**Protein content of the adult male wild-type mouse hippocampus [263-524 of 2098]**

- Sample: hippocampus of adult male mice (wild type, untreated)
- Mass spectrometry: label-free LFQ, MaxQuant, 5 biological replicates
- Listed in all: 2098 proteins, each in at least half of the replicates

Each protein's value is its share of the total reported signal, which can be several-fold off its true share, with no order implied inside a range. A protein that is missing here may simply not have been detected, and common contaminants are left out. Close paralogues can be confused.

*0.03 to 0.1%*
Long-chain-fatty-acid--CoA ligase 6 (Acsl6) [Q91WC3]; Alpha-centractin (Actr1a) [P61164]; Actin-related protein 2 (Actr2) [P61161]; Beta-adducin (Add2) [Q9QYB8]; Adenylate kinase isoenzyme 1 (Ak1) [Q9R0Y5]; Aldo-keto reductase family 1 member A1 (Akr1a1) [Q9JII6]; Aldo-keto reductase family 1 member B1 (Akr1b1) [P45376]; Cytosolic 10-formyltetrahydrofolate dehydrogenase (Aldh1l1) [Q8R0Y6]; Aldehyde dehydrogenase, mitochondrial (Aldh2) [P47738]; Succinate-semialdehyde dehydrogenase, mitochondrial (Aldh5a1) [Q8BWF0]; Methylmalonate-semialdehyde/malonate-semialdehyde dehydrogenase [acylating], mitochondrial (Aldh6a1) [Q9EQ20]; Annexin A6 (Anxa6) [P14824]; AP-1 complex subunit beta-1 (Ap1b1) [O35643]; Apolipoprotein E (Apoe) [P08226]; Aquaporin-4 (Aqp4) [P55088]; ADP-ribosylation factor 1 (Arf1) [P84078]; ADP-ribosylation factor-like protein 8B (Arl8b) [Q9CQW2].
Actin-related protein 2/3 complex subunit 2 (Arpc2) [Q9CVB6]; Actin-related protein 2/3 complex subunit 4 (Arpc4) [P59999]; Isoaspartyl peptidase/L-asparaginase (Asrgl1) [Q8C0M9]; ATP synthase F(1) complex subunit delta, mitochondrial (Atp5f1d) [Q9D3D9]; ATP synthase F(0) complex subunit e, mitochondrial (Atp5me) [Q06185]; ATP synthase peripheral stalk subunit b, mitochondrial (Atp5pb) [Q9CQQ7]; ATP synthase peripheral stalk subunit F6, mitochondrial (Atp5pf) [P97450]; V-type proton ATPase subunit C 1 (Atp6v1c1) [Q9Z1G3]; V-type proton ATPase subunit D (Atp6v1d) [P57746]; Brevican core protein (Bcan) [Q61361]; Cell adhesion molecule 2 (Cadm2) [Q8BLQ9]; Cell adhesion molecule 3 (Cadm3) [Q99N28]; Calbindin (Calb1) [P12658]; Adenylyl cyclase-associated protein 2 (Cap2) [Q9CYT6]; F-actin-capping protein subunit beta (Capzb) [P47757]; Carbonyl reductase [NADPH] 1 (Cbr1) [P48758]; T-complex protein 1 subunit gamma (Cct3) [P80318].
T-complex protein 1 subunit delta (Cct4) [P80315]; T-complex protein 1 subunit epsilon (Cct5) [P80316]; T-complex protein 1 subunit eta (Cct7) [P80313]; T-complex protein 1 subunit theta (Cct8) [P42932]; CD81 antigen (Cd81) [P35762]; CDGSH iron-sulfur domain-containing protein 1 (Cisd1) [Q91WS0]; Clathrin light chain B (Cltb) [Q6IRU5]; Cytosolic non-specific dipeptidase (Cndp2) [Q9D1A2]; Cytochrome c oxidase subunit 4 isoform 1, mitochondrial (Cox4i1) [P19783]; Cytochrome c oxidase subunit 6A1, mitochondrial (Cox6a1) [P43024]; Cysteine-rich protein 2 (Crip2) [Q9DCT8]; Cysteine and glycine-rich protein 1 (Csrp1) [P97315]; C-terminal-binding protein 1 (Ctbp1) [O88712]; Catenin alpha-2 (Ctnna2) [Q61301]; Catenin beta-1 (Ctnnb1) [Q02248]; Src substrate cortactin (Cttn) [Q60598]; Cytochrome c1, heme protein, mitochondrial (Cyc1) [Q9D0M3].
CYFIP-related Rac1 interactor B (Cyrib) [Q921M7]; Acyl-CoA-binding protein (Dbi) [P31786]; Serine/threonine-protein kinase DCLK1 (Dclk1) [Q9JLM8]; Dynactin subunit 1 (Dctn1) [O08788]; Dynactin subunit 2 (Dctn2) [Q99KJ8]; N(G),N(G)-dimethylarginine dimethylaminohydrolase 1 (Ddah1) [Q9CWS0]; Disks large homolog 2 (Dlg2) [Q91XM9]; Disks large homolog 4 (Dlg4) [Q62108]; Dihydrolipoyllysine-residue succinyltransferase component of 2-oxoglutarate dehydrogenase complex, mitochondrial (Dlst) [Q9D2G2]; DnaJ homolog subfamily C member 5 (Dnajc5) [P60904]; Auxilin (Dnajc6) [Q80TZ3]; A-type potassium channel modulatory protein DPP6 (Dpp6) [Q9Z218]; Dihydropyrimidinase-related protein 5 (Dpysl5) [Q9EQF6]; Destrin (Dstn) [Q9R0P5]; Elongation factor 1-gamma (Eef1g) [Q9D8N0]; EH domain-containing protein 3 (Ehd3) [Q9QXY6]; Eukaryotic initiation factor 4A-II (Eif4a2) [P10630].
Eukaryotic translation initiation factor 5A-1 (Eif5a) [P63242]; Band 4.1-like protein 2 (Epb41l2) [O70318]; Electron transfer flavoprotein subunit alpha, mitochondrial (Etfa) [Q99LC5]; Fumarate hydratase, mitochondrial (Fh) [P97807]; Filamin-A (Flna) [Q8BTM8]; Fascin (Fscn1) [Q61553]; Neuromodulin (Gap43) [P06837]; Glutamine amidotransferase-like class 1 domain-containing protein 3, mitochondrial (Gatd3) [Q9D172]; Lactoylglutathione lyase (Glo1) [Q9CPU0]; Guanine nucleotide-binding protein G(i) subunit alpha-1 (Gnai1) [B2RSH2]; Guanine nucleotide-binding protein G(i) subunit alpha-2 (Gnai2) [P08752]; Guanine nucleotide-binding protein G(q) subunit alpha (Gnaq) [P21279]; Neuronal membrane glycoprotein M6-b (Gpm6b) [P35803]; Glutamate receptor 2 (Gria2) [P23819]; Glutathione S-transferase Mu 5 (Gstm5) [P48774]; Histone H2A type 1-H (H2ac12/H2aj/H2ac20/…) [Q8CGP6]; Histone H3.3 (H3-3a/H3-5) [P84244].
Histone H4 (H4c1) [P62806]; Trifunctional enzyme subunit alpha, mitochondrial (Hadha) [Q8BMS1]; Vigilin (Hdlbp) [Q8VDJ3]; High mobility group protein B1 (Hmgb1) [P63158]; Heterogeneous nuclear ribonucleoprotein A1 (Hnrnpa1) [P49312]; Heterogeneous nuclear ribonucleoprotein H2 (Hnrnph2) [P70333]; Heterogeneous nuclear ribonucleoprotein L (Hnrnpl) [Q8R081]; Hippocalcin-like protein 4 (Hpcal4) [Q8BGZ1]; Hypoxanthine-guanine phosphoribosyltransferase (Hprt1) [P00493]; Heat shock 70 kDa protein 4L (Hspa4l) [P48722]; 10 kDa heat shock protein, mitochondrial (Hspe1) [Q64433]; Heat shock protein 105 kDa (Hsph1) [Q61699]; Intercellular adhesion molecule 5 (Icam5) [Q60625]; Immunoglobulin superfamily member 8 (Igsf8) [Q8R366]; Voltage-gated potassium channel subunit beta-2 (Kcnab2) [P62482]; Importin subunit beta-1 (Kpnb1) [P70168]; Mitochondrial proton/calcium exchanger protein (Letm1) [Q9Z2I0].
Endoplasmic reticulum junction formation protein lunapark (Lnpk) [Q7TQ95]; Myelin-associated glycoprotein (Mag) [P20917]; Dual specificity mitogen-activated protein kinase kinase 1 (Map2k1) [P31938]; Microtubule-associated protein RP/EB family member 3 (Mapre3) [Q6PER3]; Myristoylated alanine-rich C-kinase substrate (Marcks) [P26645]; Matrin-3 (Matr3) [Q8K310]; NADP-dependent malic enzyme, mitochondrial (Me3) [Q8BMF3]; Myelin-oligodendrocyte glycoprotein (Mog) [Q61885]; Myotrophin (Mtpn) [P62774]; Myosin-9 (Myh9) [Q8VDD5]; Unconventional myosin-Va (Myo5a) [Q99104]; Alpha-soluble NSF attachment protein (Napa) [Q9DB05]; Gamma-soluble NSF attachment protein (Napg) [Q9CWZ7]; Neurocalcin-delta (Ncald) [Q91X97]; Nck-associated protein 1 (Nckap1) [P28660]; NADH dehydrogenase [ubiquinone] 1 alpha subcomplex subunit 10, mitochondrial (Ndufa10) [Q99LC3]; Cytochrome c oxidase subunit NDUFA4 (Ndufa4) [Q62425].
NADH dehydrogenase [ubiquinone] 1 alpha subcomplex subunit 8 (Ndufa8) [Q9DCJ5]; NADH dehydrogenase [ubiquinone] 1 alpha subcomplex subunit 9, mitochondrial (Ndufa9) [Q9DC69]; NADH dehydrogenase [ubiquinone] iron-sulfur protein 2, mitochondrial (Ndufs2) [Q91WD5]; NADH dehydrogenase [ubiquinone] iron-sulfur protein 3, mitochondrial (Ndufs3) [Q9DCT2]; NADH dehydrogenase [ubiquinone] flavoprotein 2, mitochondrial (Ndufv2) [Q9D6J6]; Neurofilament heavy polypeptide (Nefh) [P19246]; Protein NipSnap homolog 1 (Nipsnap1) [O55125]; Nucleoside diphosphate kinase B (Nme2) [Q01768]; Neuronal cell adhesion molecule (Nrcam) [Q810U4]; NSFL1 cofactor p47 (Nsfl1c) [Q9CZ44]; Dynamin-like GTPase OPA1, mitochondrial (Opa1) [P58281]; Oxysterol-binding protein-related protein 1 (Osbpl1a) [Q91XL9]; Ubiquitin thioesterase OTUB1 (Otub1) [Q7TQI3]; Platelet-activating factor acetylhydrolase IB subunit beta (Pafah1b1) [P63005]; Platelet-activating factor acetylhydrolase IB subunit alpha2 (Pafah1b2) [Q61206]; Paralemmin-1 (Palm) [Q9Z0P4]; Parkinson disease protein 7 homolog (Park7) [Q99LX0].
Pyruvate carboxylase, mitochondrial (Pc) [Q05920]; Poly(rC)-binding protein 1 (Pcbp1) [P60335]; Protein piccolo (Pclo) [Q9QYX7]; Protein-L-isoaspartate(D-aspartate) O-methyltransferase (Pcmt1) [P23506]; cGMP-dependent 3',5'-cyclic phosphodiesterase (Pde2a) [Q922S4]; Pyridoxal kinase (Pdxk) [Q8K183]; Astrocytic phosphoprotein PEA-15 (Pea15) [Q62048]; Profilin-1 (Pfn1) [P62962]; Profilin-2 (Pfn2) [Q9JJV2]; Phosphoglucomutase-1 (Pgm1) [Q9D0F9]; Prohibitin 1 (Phb1) [P67778]; Prohibitin-2 (Phb2) [O35129]; PHD finger protein 24 (Phf24) [Q80TL4]; D-3-phosphoglycerate dehydrogenase (Phgdh) [Q61753]; Phytanoyl-CoA hydroxylase-interacting protein (Phyhip) [Q8K0S0]; Phosphatidylinositol 4-phosphate 5-kinase type-1 gamma (Pip5k1c) [O70161]; Phosphatidylinositol transfer protein alpha isoform (Pitpna) [P53810].
1-phosphatidylinositol 4,5-bisphosphate phosphodiesterase beta-1 (Plcb1) [Q9Z1B3]; Inorganic pyrophosphatase (Ppa1) [Q9D819]; Protein phosphatase 1E (Ppm1e) [Q80TL0]; Protein phosphatase 1 regulatory subunit 7 (Ppp1r7) [Q3UM45]; Serine/threonine-protein phosphatase 2A catalytic subunit alpha isoform (Ppp2ca/Ppp2cb) [P63330]; Serine/threonine-protein phosphatase 2A 55 kDa regulatory subunit B alpha isoform (Ppp2r2a) [Q6P1F6]; Thioredoxin-dependent peroxide reductase, mitochondrial (Prdx3) [P20108]; Protein kinase C epsilon type (Prkce) [P16054]; PH and SEC7 domain-containing protein 3 (Psd3) [Q2PFD7]; Proteasome subunit alpha type-5 (Psma5) [Q9Z2U1]; Protein-tyrosine kinase 2-beta (Ptk2b) [Q9QVP9]; Receptor-type tyrosine-protein phosphatase zeta (Ptprz1) [B9EKR1]; Dihydropteridine reductase (Qdpr) [Q8BVI4]; Ras-related protein Rab-10 (Rab10) [P61027]; Ras-related protein Rab-11B (Rab11b/Rab11a) [P46638]; Ras-related protein Rab-2A (Rab2a) [P53994]; Ras-related protein Rab-3C (Rab3c) [P62823].
Ras-related protein Rab-6B (Rab6b) [P61294]; Ras-related protein Rab-7a (Rab7a) [P51150]; Ras-related C3 botulinum toxin substrate 1 (Rac1/Rac3/Rac2) [P63001]; GTP-binding nuclear protein Ran (Ran) [P62827]; Large ribosomal subunit protein P2 (Rplp2) [P99027]; Secernin-1 (Scrn1) [Q9CZC8]; Septin-6 (Septin6) [Q9R1T4]; Septin-8 (Septin8) [Q8CHH9]; Splicing factor, proline- and glutamine-rich (Sfpq) [Q8VIJ6]; Sideroflexin-3 (Sfxn3) [Q91V61]; SH3 domain-binding glutamic acid-rich-like protein 3 (Sh3bgrl3) [Q91VW3]; Tyrosine-protein phosphatase non-receptor type substrate 1 (Sirpa) [P97797]; S-phase kinase-associated protein 1 (Skp1) [Q9WTX5]; Solute carrier family 12 member 5 (Slc12a5) [Q91V14]; Vesicular glutamate transporter 1 (Slc17a7) [Q3TXX4]; Amino acid transporter heavy chain SLC3A2 (Slc3a2) [P10852]; Electrogenic sodium bicarbonate cotransporter 1 (Slc4a4) [O88343].
Sodium- and chloride-dependent GABA transporter 1 (Slc6a1) [P31648]; SRC kinase signaling inhibitor 1 (Srcin1) [Q9QWI6]; Syntaxin-1A (Stx1a) [O35526]; Succinate--CoA ligase [ADP/GDP-forming] subunit alpha, mitochondrial (Suclg1) [Q9WUM5]; Synaptic vesicle glycoprotein 2B (Sv2b) [Q8BG39]; Ras/Rap GTPase-activating protein SynGAP (Syngap1) [F6SEU4]; Transgelin-3 (Tagln3) [Q9R1Q8]; T-complex protein 1 subunit alpha (Tcp1) [P11983]; Serotransferrin (Tf) [Q921I1]; Tropomyosin alpha-3 chain (Tpm3) [P21107]; Translationally-controlled tumor protein (Tpt1) [P63028]; Thioredoxin (Txn) [P10639]; Ubiquitin-conjugating enzyme E2 N (Ube2n) [P61089]; Cytochrome b-c1 complex subunit 7 (Uqcrb) [Q9D855]; Cytochrome b-c1 complex subunit Rieske, mitochondrial (Uqcrfs1) [Q9CR68]; Cytochrome b-c1 complex subunit 6, mitochondrial (Uqcrh) [P99028]; Ubiquitin carboxyl-terminal hydrolase 5 (Usp5) [P56399].
Vimentin (Vim) [P20152]; Vacuolar protein sorting-associated protein 35 (Vps35) [Q9EQH3]; WD repeat-containing protein 7 (Wdr7) [Q920I9].

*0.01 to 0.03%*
3-ketoacyl-CoA thiolase, mitochondrial (Acaa2) [Q8BWT1]; ATP-citrate synthase (Acly) [Q91V92]; Gamma-adducin (Add3) [Q9QYB5]; Alcohol dehydrogenase class-3 (Adh5) [P28474]; A-kinase anchor protein 5 (Akap5) [D3YVF0]; Actin-related protein 2/3 complex subunit 5 (Arpc5) [Q9CPW4]; ATP synthase F(0) complex subunit g, mitochondrial (Atp5mg) [Q9CPQ8]; D-beta-hydroxybutyrate dehydrogenase, mitochondrial (Bdh1) [Q80XN0]; T-complex protein 1 subunit zeta (Cct6a) [P80317]; Cell division control protein 42 homolog (Cdc42) [P60766]; Claudin-11 (Cldn11) [Q60771]; Clathrin light chain A (Clta) [O08585]; CB1 cannabinoid receptor-interacting protein 1 (Cnrip1) [Q5M8N0]; Contactin-associated protein 1 (Cntnap1) [O54991]; Coatomer subunit beta (Copb1) [Q9JIF7]; Cathepsin D (Ctsd) [P18242]; Spliceosome RNA helicase Ddx39b (Ddx39b) [Q9Z1N5]; Dematin (Dmtn) [Q9WV69]; Cytoplasmic dynein 1 light intermediate chain 1 (Dync1li1) [Q8R1Q8]; Elongation factor 1-delta (Eef1d) [P57776]; ELAV-like protein 3 (Elavl3) [Q60900]; S-formylglutathione hydrolase (Esd) [Q9R0P3]; Electron transfer flavoprotein subunit beta (Etfb) [Q9DCW4]; Fatty acid-binding protein, heart (Fabp3) [P11404]; Gephyrin (Gphn) [Q8BUV3].
Hyaluronan and proteoglycan link protein 1 (Hapln1) [Q9QUP5]; Heme-binding protein 1 (Hebp1) [Q9R257]; Isocitrate dehydrogenase [NADP], mitochondrial (Idh2) [P54071]; Kinesin heavy chain isoform 5C (Kif5c) [P28738]; Cytosol aminopeptidase (Lap3) [Q9CPY7]; Leucine-rich glioma-inactivated protein 1 (Lgi1) [Q9JIA1]; Limbic system-associated membrane protein (Lsamp) [Q8BLK3]; Microtubule-associated protein 4 (Map4) [P27546]; Mitochondrial carrier homolog 2 (Mtch2) [Q791V5]; Myosin light polypeptide 6 (Myl6) [Q60605]; Neurocan core protein (Ncan) [P55066]; NADH dehydrogenase [ubiquinone] 1 beta subcomplex subunit 10 (Ndufb10) [Q9DCS9]; Neuronal pentraxin-1 (Nptx1) [Q62443]; Polyadenylate-binding protein 1 (Pabpc1) [P29341]; Serine/threonine-protein kinase PAK 1 (Pak1) [O88643]; Calmodulin regulator protein PCP4 (Pcp4) [P63054]; Pyruvate dehydrogenase protein X component, mitochondrial (Pdhx) [Q8BKZ9]; Chronophin (Pdxp) [P60487]; Phosphatidylinositol 5-phosphate 4-kinase type-2 beta (Pip4k2b) [Q80XI4]; Ribose-phosphate pyrophosphokinase 1 (Prps1) [Q9D7G0]; Proline-rich transmembrane protein 2 (Prrt2) [E9PUL5]; Prostaglandin E synthase 3 (Ptges3) [Q9R0Q7]; Transcriptional regulator protein Pur-beta (Purb) [O35295]; Transforming protein RhoA (Rhoa/Rhoc) [Q9QUI0]; Rho-related GTP-binding protein RhoB (Rhob) [P62746].
Small ribosomal subunit protein uS2 (Rpsa) [P14206]; Secretory carrier-associated membrane protein 1 (Scamp1) [Q8K021]; Mitochondrial 2-oxoglutarate/malate carrier protein (Slc25a11) [Q9CR62]; Serine racemase (Srr) [Q9QZX7]; Actin-binding protein WASF1 (Wasf1) [Q8R5H6].